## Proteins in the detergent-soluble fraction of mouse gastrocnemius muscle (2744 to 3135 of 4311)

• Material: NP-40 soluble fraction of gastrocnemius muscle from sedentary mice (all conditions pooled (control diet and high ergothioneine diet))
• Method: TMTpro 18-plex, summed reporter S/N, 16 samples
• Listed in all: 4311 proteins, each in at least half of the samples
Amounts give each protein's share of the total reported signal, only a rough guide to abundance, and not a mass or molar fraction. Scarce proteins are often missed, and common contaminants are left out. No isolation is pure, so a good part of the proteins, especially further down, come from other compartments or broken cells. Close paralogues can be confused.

2744. Mybbp1a Myb-binding protein 1A [52 ppm]
2745. Thnsl1 Threonine synthase-like 1 [52 ppm]
2746. Naga Alpha-N-acetylgalactosaminidase [52 ppm]
2747. Hmbs Porphobilinogen deaminase [52 ppm]
2748. Apoh Beta-2-glycoprotein 1 [52 ppm]
2749. RTRAF RNA transcription, translation and transport factor protein [52 ppm]
2750. Uck1 Uridine-cytidine kinase 1 [52 ppm]
2751. Itm2b Integral membrane protein 2B [52 ppm]
2752. Agt Angiotensinogen [52 ppm]
2753. Exoc1 Exocyst complex component 1 [52 ppm]
2754. Srrt Serrate RNA effector molecule homolog [52 ppm]
2755. Atl1 Atlastin-1 [52 ppm]
2756. Itih3 Inter-alpha-trypsin inhibitor heavy chain H3 [52 ppm]
2757. Mcat Malonyl-CoA-acyl carrier protein transacylase, mitochondrial [51 ppm]
2758. Swap70 Switch-associated protein 70 [51 ppm]
2759. Ctnnbl1 Beta-catenin-like protein 1 [51 ppm]
2760. Pik3r4 Phosphoinositide 3-kinase regulatory subunit 4 [51 ppm]
2761. Skic2 Superkiller complex protein 2 [51 ppm]
2762. Efemp1 EGF-containing fibulin-like extracellular matrix protein 1 [51 ppm]
2763. Fhip1a FHF complex subunit HOOK-interacting protein 1A [51 ppm]
2764. Hspb8 Heat shock protein beta-8 [51 ppm]
2765. Cpm Carboxypeptidase M [51 ppm]
2766. Lman2l VIP36-like protein [51 ppm]
2767. Crppa D-ribitol-5-phosphate cytidylyltransferase [51 ppm]
2768. Tmed7 Transmembrane p24-trafficking protein 7 [51 ppm]
2769. Hnrnpll Heterogeneous nuclear ribonucleoprotein L-like [51 ppm]
2770. Ptcd2 Pentatricopeptide repeat-containing protein 2, mitochondrial [51 ppm]
2771. Enpp4 Bis(5'-adenosyl)-triphosphatase enpp4 [51 ppm]
2772. Cog4 Conserved oligomeric Golgi complex subunit 4 [51 ppm]
2773. Abi3bp ABI gene family, member 3 (NESH)-binding protein [51 ppm]
2774. Rilpl1 RILP-like protein 1 [51 ppm]
2775. Ndrg3 Protein NDRG3 [51 ppm]
2776. Ergic1 Endoplasmic reticulum-Golgi intermediate compartment protein 1 [51 ppm]
2777. Pigk GPI-anchor transamidase [51 ppm]
2778. Tmtc3 Protein O-mannosyl-transferase TMTC3 [51 ppm]
2779. Zzef1 Zinc finger ZZ-type and EF-hand domain-containing protein 1 [51 ppm]
2780. Lyn Tyrosine-protein kinase Lyn [50 ppm]
2781. Lhpp Phospholysine phosphohistidine inorganic pyrophosphate phosphatase [50 ppm]
2782. Polr2b DNA-directed RNA polymerase II subunit RPB2 [50 ppm]
2783. Lsm14a Protein LSM14 homolog A [50 ppm]
2784. Larp4 La-related protein 4 [50 ppm]
2785. Hspa13 Heat shock 70 kDa protein 13 [50 ppm]
2786. Sart3 Spliceosome associated factor 3, U4/U6 recycling protein [50 ppm]
2787. Trip11 Thyroid hormone receptor interactor 11 [50 ppm]
2788. Pi4ka Phosphatidylinositol 4-kinase alpha [50 ppm]
2789. Irf2bpl Probable E3 ubiquitin-protein ligase IRF2BPL [50 ppm]
2790. Ocrl Inositol polyphosphate 5-phosphatase OCRL [50 ppm]
2791. Aasdhppt L-aminoadipate-semialdehyde dehydrogenase-phosphopantetheinyl transferase [50 ppm]
2792. Mospd2 Motile sperm domain-containing protein 2 [50 ppm]
2793. Atg12 Ubiquitin-like protein ATG12 [50 ppm]
2794. Mrps11 Small ribosomal subunit protein uS11m [50 ppm]
2795. Lvrn Aminopeptidase [50 ppm]
2796. Tcp11l1 T-complex protein 11-like protein 1 [50 ppm]
2797. Mrpl43 Large ribosomal subunit protein mL43 [50 ppm]
2798. Rpa2 Replication protein A 32 kDa subunit [50 ppm]
2799. Syne2 Nesprin-2 [50 ppm]
2800. Plpp3 Phospholipid phosphatase 3 [50 ppm]
2801. Inpp5k Inositol polyphosphate 5-phosphatase K [50 ppm]
2802. Arid3b AT-rich interactive domain-containing protein 3B [50 ppm]
2803. Srm Spermidine synthase [50 ppm]
2804. Eefsec Selenocysteine-specific elongation factor [50 ppm]
2805. Timm23 Mitochondrial import inner membrane translocase subunit Tim23 [50 ppm]
2806. Gm20498 Predicted gene 20498 [50 ppm]
2807. Srsf7 Serine/arginine-rich splicing factor 7 [50 ppm]
2808. Ctbs Di-N-acetylchitobiase [49 ppm]
2809. H2az2 Histone H2A.V [49 ppm]
2810. Apobec2 C->U-editing enzyme APOBEC-2 [49 ppm]
2811. Tns2 Tensin-2 [49 ppm]
2812. Rpap1 RNA polymerase II-associated protein 1 [49 ppm]
2813. Ago3 Protein argonaute-3 [49 ppm]
2814. Tex264 Testis-expressed protein 264 homolog [49 ppm]
2815. Ubap2 Ubiquitin-associated protein 2 [49 ppm]
2816. P03980 Ig heavy chain V region TEPC 1017 [49 ppm]
2817. Ppp2r3d Serine/threonine-protein phosphatase 2A regulatory subunit B'' subunit delta [49 ppm]
2818. Il6st Interleukin-6 receptor subunit beta [49 ppm]
2819. Rnf214 RING finger protein 214 [49 ppm]
2820. Tmod1 Tropomodulin-1 [49 ppm]
2821. Atpaf2 ATP synthase mitochondrial F1 complex assembly factor 2 [49 ppm]
2822. Fsip2 Fibrous sheath-interacting protein 2 [49 ppm]
2823. Eif1b Eukaryotic translation initiation factor 1b [49 ppm]
2824. Tcp11l2 T-complex protein 11-like protein 2 [49 ppm]
2825. Rad23a UV excision repair protein RAD23 homolog A [49 ppm]
2826. Prr33 Proline-rich protein 33 [49 ppm]
2827. Pcp4l1 Purkinje cell protein 4-like protein 1 [49 ppm]
2828. Lamtor1 Ragulator complex protein LAMTOR1 [49 ppm]
2829. Arhgap12 Rho GTPase-activating protein 12 [49 ppm]
2830. Nudt8 Mitochondrial coenzyme A diphosphatase NUDT8 [49 ppm]
2831. Vcpip1 Deubiquitinating protein VCPIP1 [49 ppm]
2832. Fam210a Protein FAM210A [48 ppm]
2833. D17h6s53e Uncharacterized protein C6orf47 homolog [48 ppm]
2834. Tprkb EKC/KEOPS complex subunit Tprkb [48 ppm]
2835. Ptrh2 Peptidyl-tRNA hydrolase 2, mitochondrial [48 ppm]
2836. Ndufaf3 NADH dehydrogenase [ubiquinone] 1 alpha subcomplex assembly factor 3 [48 ppm]
2837. Slc35a4 Probable UDP-sugar transporter protein SLC35A4 [48 ppm]
2838. Trmt10c tRNA methyltransferase 10 homolog C [48 ppm]
2839. Stau2 Double-stranded RNA-binding protein Staufen homolog 2 [48 ppm]
2840. Rab1b Ras-related protein Rab-1B [48 ppm]
2841. Larp4b La-related protein 4B [48 ppm]
2842. Ttc27 Tetratricopeptide repeat protein 27 [48 ppm]
2843. Zfpl1 Zinc finger protein-like 1 [48 ppm]
2844. Rab6a Ras-related protein Rab-6A [48 ppm]
2845. Ddx3y ATP-dependent RNA helicase DDX3Y [48 ppm]
2846. H1-0 Histone H1.0 [48 ppm]
2847. Csrp3 Cysteine and glycine-rich protein 3 [48 ppm]
2848. Arrb1 Beta-arrestin-1 [48 ppm]
2849. Abcb6 ATP-binding cassette sub-family B member 6 [48 ppm]
2850. Wdr37 WD repeat-containing protein 37 [48 ppm]
2851. Trappc5 Trafficking protein particle complex subunit 5 [48 ppm]
2852. Spire2 Protein spire homolog 2 [48 ppm]
2853. Prkce Protein kinase C epsilon type [48 ppm]
2854. Shc1 SHC-transforming protein 1 [48 ppm]
2855. Yme1l1 ATP-dependent zinc metalloprotease YME1L1 [48 ppm]
2856. Wipi2 WD repeat domain phosphoinositide-interacting protein 2 [48 ppm]
2857. Mrps17 Small ribosomal subunit protein uS17m [48 ppm]
2858. Arhgef1 Rho guanine nucleotide exchange factor 1 [47 ppm]
2859. Nt5c3b 7-methylguanosine phosphate-specific 5'-nucleotidase [47 ppm]
2860. Smarcc2 SWI/SNF complex subunit SMARCC2 [47 ppm]
2861. Unc119b Protein unc-119 homolog B [47 ppm]
2862. Dek Protein DEK [47 ppm]
2863. Tuba1c Tubulin alpha-1C chain [47 ppm]
2864. Ireb2 Iron-responsive element-binding protein 2 [47 ppm]
2865. Bclaf1 Bcl-2-associated transcription factor 1 [47 ppm]
2866. Kif2a Kinesin-like protein KIF2A [47 ppm]
2867. Erp29 Endoplasmic reticulum resident protein 29 [47 ppm]
2868. Snrk SNF-related serine/threonine-protein kinase [47 ppm]
2869. Nup133 Nuclear pore complex protein Nup133 [47 ppm]
2870. Acbd5 Acyl-CoA-binding domain-containing protein 5 [47 ppm]
2871. Nup155 Nuclear pore complex protein Nup155 [47 ppm]
2872. Syngr1 Synaptogyrin-1 [47 ppm]
2873. Angptl7 Angiopoietin-related protein 7 [47 ppm]
2874. Armc1 Armadillo repeat-containing protein 1 [47 ppm]
2875. Comp Cartilage oligomeric matrix protein [47 ppm]
2876. Rpl31 Large ribosomal subunit protein eL31 [46 ppm]
2877. Dhrs7b Dehydrogenase/reductase SDR family member 7B [46 ppm]
2878. Hs1bp3 HCLS1-binding protein 3 [46 ppm]
2879. Pde12 2',5'-phosphodiesterase 12 [46 ppm]
2880. Tbc1d5 TBC1 domain family member 5 [46 ppm]
2881. Sik3 Serine/threonine-protein kinase SIK3 [46 ppm]
2882. Abi1 Abl interactor 1 [46 ppm]
2883. Cyp2d22 Cytochrome P450 CYP2D22 [46 ppm]
2884. Patl1 Protein PAT1 homolog 1 [46 ppm]
2885. Ngef Ephexin-1 [46 ppm]
2886. Necap1 Adaptin ear-binding coat-associated protein 1 [46 ppm]
2887. Trappc1 Trafficking protein particle complex subunit 1 [46 ppm]
2888. Mtfr1l Mitochondrial fission regulator 1-like [46 ppm]
2889. Dcps m7GpppX diphosphatase [46 ppm]
2890. Atp5mc2 ATP synthase F(0) complex subunit C2, mitochondrial [46 ppm]
2891. Pald1 Paladin [46 ppm]
2892. Mrm3 rRNA methyltransferase 3, mitochondrial [46 ppm]
2893. Szrd1 SUZ RNA-binding domain-containing [46 ppm]
2894. Epn1 Epsin-1 [46 ppm]
2895. Dab2ip Disabled homolog 2-interacting protein [46 ppm]
2896. Tsc22d1 TSC22 domain family protein 1 [45 ppm]
2897. Uqcrh Cytochrome b-c1 complex subunit 6, mitochondrial [45 ppm]
2898. Mrpl16 Large ribosomal subunit protein uL16m [45 ppm]
2899. Acsf2 Medium-chain acyl-CoA ligase ACSF2, mitochondrial [45 ppm]
2900. Mrpl14 Large ribosomal subunit protein uL14m [45 ppm]
2901. Cacng1 Voltage-dependent calcium channel gamma-1 subunit [45 ppm]
2902. Emd Emerin [45 ppm]
2903. Ggps1 Geranylgeranyl pyrophosphate synthase [45 ppm]
2904. Scarb2 Lysosome membrane protein 2 [45 ppm]
2905. Cc2d1a Coiled-coil and C2 domain-containing protein 1A [45 ppm]
2906. Ssr4 Translocon-associated protein subunit delta [45 ppm]
2907. Stub1 E3 ubiquitin-protein ligase CHIP [45 ppm]
2908. Tax1bp1 Tax1-binding protein 1 homolog [45 ppm]
2909. Iigp1 Interferon-inducible GTPase 1 [45 ppm]
2910. Ralgapa1 Ral GTPase-activating protein subunit alpha-1 [45 ppm]
2911. Htra2 Serine protease HTRA2, mitochondrial [45 ppm]
2912. Vamp2 Vesicle-associated membrane protein 2 [45 ppm]
2913. Atg2b Autophagy-related protein 2 homolog B [45 ppm]
2914. Myg1 MYG1 exonuclease [45 ppm]
2915. Cacng6 Voltage-dependent calcium channel gamma-6 subunit [45 ppm]
2916. Ddi2 Protein DDI1 homolog 2 [45 ppm]
2917. Hmgn5 High mobility group nucleosome-binding domain-containing protein 5 [45 ppm]
2918. Abcf1 ATP-binding cassette sub-family F member 1 [45 ppm]
2919. Tcea3 Transcription elongation factor A protein 3 [45 ppm]
2920. Pex3 Peroxisomal biogenesis factor 3 [45 ppm]
2921. Cd300lg CMRF35-like molecule 9 [45 ppm]
2922. Lin7c Protein lin-7 homolog C [44 ppm]
2923. Smdt1 Essential MCU regulator, mitochondrial [44 ppm]
2924. Dpp7 Dipeptidyl peptidase 2 [44 ppm]
2925. Pak1 Serine/threonine-protein kinase PAK 1 [44 ppm]
2926. Prmt9 Protein arginine N-methyltransferase 9 [44 ppm]
2927. Fyttd1 UAP56-interacting factor [44 ppm]
2928. Arhgap18 Rho GTPase-activating protein 18 [44 ppm]
2929. Rplp2 Large ribosomal subunit protein P2 [44 ppm]
2930. Rabl6 Rab-like protein 6 [44 ppm]
2931. Wasf2 Actin-binding protein WASF2 [44 ppm]
2932. Dnaaf10 Dynein axonemal assembly factor 10 [44 ppm]
2933. Tmed2 Transmembrane emp24 domain-containing protein 2 [44 ppm]
2934. Pde4d 3',5'-cyclic-AMP phosphodiesterase 4D [44 ppm]
2935. Mospd1 Motile sperm domain-containing protein 1 [44 ppm]
2936. Eya4 Protein phosphatase EYA4 [44 ppm]
2937. Lias Lipoyl synthase, mitochondrial [44 ppm]
2938. Fnip1 Folliculin-interacting protein 1 [44 ppm]
2939. Lgals3bp Galectin-3-binding protein [44 ppm]
2940. Ppic Peptidyl-prolyl cis-trans isomerase C [44 ppm]
2941. Vps45 Vacuolar protein sorting-associated protein 45 [44 ppm]
2942. Pigs GPI-anchor transamidase component PIGS [44 ppm]
2943. Ndufb1 NADH dehydrogenase [ubiquinone] 1 beta subcomplex subunit 1 [44 ppm]
2944. Tubg1 Tubulin gamma-1 chain [44 ppm]
2945. Guk1 Guanylate kinase [44 ppm]
2946. Bnip2 BCL2/adenovirus E1B 19 kDa protein-interacting protein 2 [44 ppm]
2947. Dus3l tRNA-dihydrouridine(47) synthase [44 ppm]
2948. Th ####Tyrosine 3-monooxygenase [44 ppm]
2949. Nherf1 Na(+)/H(+) exchange regulatory cofactor NHE-RF1 [44 ppm]
2950. Aars2 Alanine--tRNA ligase, mitochondrial [44 ppm]
2951. Alpl Alkaline phosphatase, tissue-nonspecific isozyme [44 ppm]
2952. Fggy FGGY carbohydrate kinase domain-containing protein [44 ppm]
2953. Cfd Complement factor D [43 ppm]
2954. Mrpl17 Large ribosomal subunit protein bL17m [43 ppm]
2955. Gbp2 Guanylate-binding protein 2 [43 ppm]
2956. Skt Sickle tail protein [43 ppm]
2957. Egfr Epidermal growth factor receptor [43 ppm]
2958. Gsta3 Glutathione S-transferase A3 [43 ppm]
2959. Ube2i SUMO-conjugating enzyme UBC9 [43 ppm]
2960. Tm9sf4 Transmembrane 9 superfamily member 4 [43 ppm]
2961. Stat5b Signal transducer and activator of transcription 5B [43 ppm]
2962. Rcn2 Reticulocalbin-2 [43 ppm]
2963. Chd5 Chromodomain-helicase-DNA-binding protein 5 [43 ppm]
2964. Alg9 Alpha-1,2-mannosyltransferase ALG9 [43 ppm]
2965. Gm45837 Phosphodiesterase [43 ppm]
2966. Odr4 Protein odr-4 homolog [43 ppm]
2967. Pakap PALM2-AKAP2 fusion protein [43 ppm]
2968. Nbas Neuroblastoma-amplified sequence [43 ppm]
2969. Dut Deoxyuridine 5'-triphosphate nucleotidohydrolase [43 ppm]
2970. Ssu72 RNA polymerase II subunit A C-terminal domain phosphatase SSU72 [43 ppm]
2971. Cd93 Complement component C1q receptor [43 ppm]
2972. Zbtb8os Protein archease [43 ppm]
2973. Afg3l1 Mitochondrial inner membrane m-AAA protease component AFG3L1 [43 ppm]
2974. Arfip1 Arfaptin-1 [43 ppm]
2975. Abhd12 Lysophosphatidylserine lipase ABHD12 [43 ppm]
2976. Kdm8 Bifunctional peptidase and arginyl-hydroxylase JMJD5 [43 ppm]
2977. Fetub Fetuin-B [43 ppm]
2978. Gnl2 Nucleolar GTP-binding protein 2 [43 ppm]
2979. Rer1 Protein RER1 [43 ppm]
2980. Uqcc1 Ubiquinol-cytochrome c reductase complex assembly factor 1 [43 ppm]
2981. Plxnb2 Plexin-B2 [42 ppm]
2982. Dlgap4 Disks large-associated protein 4 [42 ppm]
2983. Pgm2 Phosphopentomutase [42 ppm]
2984. Pecr Peroxisomal trans-2-enoyl-CoA reductase [42 ppm]
2985. Micos13 MICOS complex subunit MIC13 [42 ppm]
2986. Q9CRC3 UPF0235 protein C15orf40 homolog [42 ppm]
2987. Galt Galactose-1-phosphate uridylyltransferase [42 ppm]
2988. Aifm2 Ferroptosis suppressor protein 1 [42 ppm]
2989. Snx17 Sorting nexin-17 [42 ppm]
2990. Ptar1 Protein prenyltransferase alpha subunit repeat-containing 1 [42 ppm]
2991. Cisd3 CDGSH iron-sulfur domain-containing protein 3, mitochondrial [42 ppm]
2992. Csnk1e Casein kinase I isoform epsilon [42 ppm]
2993. Relch RAB11-binding protein RELCH [42 ppm]
2994. Smpdl3a Cyclic GMP-AMP phosphodiesterase SMPDL3A [42 ppm]
2995. Cwf19l1 CWF19-like protein 1 [42 ppm]
2996. Septin4 Septin-4 [42 ppm]
2997. Abcd1 ATP-binding cassette sub-family D member 1 [42 ppm]
2998. Cbx1 Chromobox protein homolog 1 [42 ppm]
2999. Dhx29 ATP-dependent RNA helicase DHX29 [42 ppm]
3000. Mtmr2 Phosphatidylinositol-3,5-bisphosphate 3-phosphatase MTMR2 [42 ppm]
3001. Cpq Carboxypeptidase Q [42 ppm]
3002. Klhl30 Kelch-like protein 30 [42 ppm]
3003. Sub1 Activated RNA polymerase II transcriptional coactivator p15 [42 ppm]
3004. Uros Uroporphyrinogen-III synthase [42 ppm]
3005. Cdkn2aip CDKN2A-interacting protein [42 ppm]
3006. Snapin SNARE-associated protein Snapin [42 ppm]
3007. Dennd1b DENN domain-containing protein 1B [42 ppm]
3008. Marcks Myristoylated alanine-rich C-kinase substrate [42 ppm]
3009. Fbxo22 F-box only protein 22 [42 ppm]
3010. Adrm1 Proteasomal ubiquitin receptor ADRM1 [41 ppm]
3011. Erlec1 Endoplasmic reticulum lectin 1 [41 ppm]
3012. Prp4k Serine/threonine-protein kinase PRP4 homolog [41 ppm]
3013. Alyref THO complex subunit 4 [41 ppm]
3014. Rxrb Retinoic acid receptor RXR-beta [41 ppm]
3015. Actn1 Alpha-actinin-1 [41 ppm]
3016. Nme3 Nucleoside diphosphate kinase 3 [41 ppm]
3017. Col1a1 Collagen alpha-1(I) chain [41 ppm]
3018. Vwa7 von Willebrand factor A domain-containing protein 7 [41 ppm]
3019. Alas1 5-aminolevulinate synthase, non-specific, mitochondrial [41 ppm]
3020. Rbms2 RNA-binding motif, single-stranded-interacting protein 2 [41 ppm]
3021. Spast Spastin [41 ppm]
3022. Ndrg1 Protein NDRG1 [41 ppm]
3023. Gpr89 Golgi pH regulator [41 ppm]
3024. Cr1l Complement component receptor 1-like protein [41 ppm]
3025. Nup153 Nuclear pore complex protein Nup153 [41 ppm]
3026. Ppm1f Protein phosphatase 1F [41 ppm]
3027. Hbb-bh0 Hemoglobin subunit beta-H0 [41 ppm]
3028. Xrn2 5'-3' exoribonuclease 2 [41 ppm]
3029. Alg3 Dol-P-Man:Man(5)GlcNAc(2)-PP-Dol alpha-1,3-mannosyltransferase [41 ppm]
3030. Khdrbs1 KH domain-containing, RNA-binding, signal transduction-associated protein 1 [41 ppm]
3031. Ubxn6 UBX domain-containing protein 6 [41 ppm]
3032. Fto Alpha-ketoglutarate-dependent dioxygenase FTO [41 ppm]
3033. Tgtp2 T-cell-specific guanine nucleotide triphosphate-binding protein 2 [41 ppm]
3034. Trim32 E3 ubiquitin-protein ligase TRIM32 [41 ppm]
3035. Git1 ARF GTPase-activating protein GIT1 [41 ppm]
3036. Pfkfb2 6-phosphofructo-2-kinase/fructose-2,6-bisphosphatase 2 [41 ppm]
3037. Ankrd13a Ankyrin repeat domain-containing protein 13A [41 ppm]
3038. Smap2 Stromal membrane-associated protein 2 [41 ppm]
3039. Parl Presenilin-associated rhomboid-like protein, mitochondrial [41 ppm]
3040. Mrpl33 Large ribosomal subunit protein bL33m [41 ppm]
3041. Brap BRCA1-associated protein [41 ppm]
3042. Srek1 Splicing regulatory glutamine/lysine-rich protein 1 [40 ppm]
3043. Csnk1g3 Casein kinase I isoform gamma-3 [40 ppm]
3044. Hnrnph2 Heterogeneous nuclear ribonucleoprotein H2 [40 ppm]
3045. Mtatp8 ATP synthase F(0) complex subunit 8 [40 ppm]
3046. Sntb2 Beta-2-syntrophin [40 ppm]
3047. Rb1cc1 RB1-inducible coiled-coil protein 1 [40 ppm]
3048. Spag7 Sperm-associated antigen 7 [40 ppm]
3049. Fam98a Protein FAM98A [40 ppm]
3050. Yipf3 Protein YIPF3 [40 ppm]
3051. Smpx Small muscular protein [40 ppm]
3052. Twf2 Twinfilin-2 [40 ppm]
3053. Cd81 CD81 antigen [40 ppm]
3054. Stim2 Stromal interaction molecule 2 [40 ppm]
3055. Arap1 Arf-GAP with Rho-GAP domain, ANK repeat and PH domain-containing protein 1 [40 ppm]
3056. Golph3 Golgi phosphoprotein 3 [40 ppm]
3057. Pfkfb3 6-phosphofructo-2-kinase/fructose-2, 6-biphosphatase 3 splice variant 2 [40 ppm]
3058. Klkb1 Plasma kallikrein [40 ppm]
3059. Tgoln2 Trans-Golgi network integral membrane protein 2 [40 ppm]
3060. Ifi47 GTP-binding protein [40 ppm]
3061. Stx1a Syntaxin-1A [40 ppm]
3062. Arpp19 cAMP-regulated phosphoprotein 19 [40 ppm]
3063. Gosr2 Golgi SNAP receptor complex member 2 [40 ppm]
3064. Rpl19 Large ribosomal subunit protein eL19 [40 ppm]
3065. Vps37a Vacuolar protein sorting-associated protein 37A [40 ppm]
3066. Dnajb12 DnaJ homolog subfamily B member 12 [40 ppm]
3067. Derl1 Derlin-1 [40 ppm]
3068. Clic1 Chloride intracellular channel protein 1 [40 ppm]
3069. Plekhf1 Pleckstrin homology domain-containing family F member 1 [40 ppm]
3070. Cfi Complement factor I [39 ppm]
3071. Emc4 ER membrane protein complex subunit 4 [39 ppm]
3072. Tra2b Transformer-2 protein homolog beta [39 ppm]
3073. Tecpr1 Tectonin beta-propeller repeat-containing protein 1 [39 ppm]
3074. Strip1 Striatin-interacting protein 1 [39 ppm]
3075. Commd7 COMM domain-containing protein 7 [39 ppm]
3076. Cnih4 Protein cornichon homolog 4 [39 ppm]
3077. Anp32a Acidic leucine-rich nuclear phosphoprotein 32 family member A [39 ppm]
3078. Smarca5 SWI/SNF-related matrix-associated actin-dependent regulator of chromatin subfamily A member 5 [39 ppm]
3079. Musk Muscle, skeletal receptor tyrosine-protein kinase [39 ppm]
3080. Hnrnpf Heterogeneous nuclear ribonucleoprotein F [39 ppm]
3081. Cd200 OX-2 membrane glycoprotein [39 ppm]
3082. Lzic Protein LZIC [39 ppm]
3083. H1-2 Histone H1.2 [39 ppm]
3084. Cpsf7 Cleavage and polyadenylation specificity factor subunit 7 [39 ppm]
3085. Tmem30a Cell cycle control protein 50A [39 ppm]
3086. Parg Poly(ADP-ribose) glycohydrolase [39 ppm]
3087. Arsb Arylsulfatase B [39 ppm]
3088. Ufm1 Ubiquitin-fold modifier 1 [39 ppm]
3089. Dym Dymeclin [39 ppm]
3090. Ostc Oligosaccharyltransferase complex subunit OSTC [39 ppm]
3091. Pycr2 Pyrroline-5-carboxylate reductase 2 [39 ppm]
3092. Prkd1 Serine/threonine-protein kinase D1 [39 ppm]
3093. Fkbp9 Peptidyl-prolyl cis-trans isomerase FKBP9 [39 ppm]
3094. Cpeb4 Cytoplasmic polyadenylation element-binding protein 4 [39 ppm]
3095. Rnf213 E3 ubiquitin-protein ligase RNF213 [39 ppm]
3096. Ptk2 Focal adhesion kinase 1 [39 ppm]
3097. Gorasp2 Golgi reassembly-stacking protein 2 [39 ppm]
3098. Yars2 Tyrosine--tRNA ligase, mitochondrial [39 ppm]
3099. Timm10 Mitochondrial import inner membrane translocase subunit Tim10 [39 ppm]
3100. Coq4 Ubiquinone biosynthesis protein COQ4 homolog, mitochondrial [38 ppm]
3101. Thbs3 Thrombospondin-3 [38 ppm]
3102. Kpna6 Importin subunit alpha-7 [38 ppm]
3103. Vcam1 Vascular cell adhesion protein 1 [38 ppm]
3104. Aldh1a2 Retinal dehydrogenase 2 [38 ppm]
3105. Mrc2 C-type mannose receptor 2 [38 ppm]
3106. Serpina6 Corticosteroid-binding globulin [38 ppm]
3107. Pnpla7 Patatin-like phospholipase domain-containing protein 7 [38 ppm]
3108. Ssh3 Protein phosphatase Slingshot homolog 3 [38 ppm]
3109. Kctd15 BTB/POZ domain-containing protein KCTD15 [38 ppm]
3110. Vps50 Syndetin [38 ppm]
3111. Dab2 Disabled homolog 2 [38 ppm]
3112. Hmgn2 Non-histone chromosomal protein HMG-17 [38 ppm]
3113. Dhx8 ATP-dependent RNA helicase DHX8 [38 ppm]
3114. Echdc2 Enoyl-CoA hydratase domain-containing protein 2, mitochondrial [38 ppm]
3115. Fcgrt IgG receptor FcRn large subunit p51 [38 ppm]
3116. Uevld Ubiquitin-conjugating enzyme E2 variant 3 [38 ppm]
3117. Mndal Myeloid cell nuclear differentiation antigen-like protein [38 ppm]
3118. Nudt12 NAD-capped RNA hydrolase NUDT12 [38 ppm]
3119. Sco2 Protein SCO2 homolog, mitochondrial [38 ppm]
3120. Irag1 Inositol 1,4,5-triphosphate receptor associated 1 [38 ppm]
3121. Sf3a3 Splicing factor 3A subunit 3 [38 ppm]
3122. Eml5 Echinoderm microtubule-associated protein-like 5 [38 ppm]
3123. Slc25a15 Mitochondrial ornithine transporter 1 [38 ppm]
3124. Sod1 Superoxide dismutase [Cu-Zn] [38 ppm]
3125. Opa3 Optic atrophy 3 protein homolog [38 ppm]
3126. Fam151b Protein FAM151B [38 ppm]
3127. Sirt5 NAD-dependent protein deacylase sirtuin-5, mitochondrial [38 ppm]
3128. Tmem167a Protein kish-A [38 ppm]
3129. Emc8 ER membrane protein complex subunit 8 [37 ppm]
3130. Psmb8 Proteasome subunit beta type-8 [37 ppm]
3131. Adam10 Disintegrin and metalloproteinase domain-containing protein 10 [37 ppm]
3132. Bcar1 Breast cancer anti-estrogen resistance protein 1 [37 ppm]
3133. Epdr1 Mammalian ependymin-related protein 1 [37 ppm]
3134. Dbnl Drebrin-like protein [37 ppm]
3135. Mrpl18 Large ribosomal subunit protein uL18m [37 ppm]